## Felis catus Cytochrome b-c1 complex subunit 8 (UQCRQ)

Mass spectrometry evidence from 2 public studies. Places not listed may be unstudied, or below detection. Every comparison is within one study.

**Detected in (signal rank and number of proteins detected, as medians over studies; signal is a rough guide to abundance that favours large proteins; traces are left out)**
• skeletal muscle [rank 270 of 2100 (1 study)]
• renal medulla [rank 1100 of 2400 (1 study)]
• renal cortex [rank 1400 of 2600 (1 study)]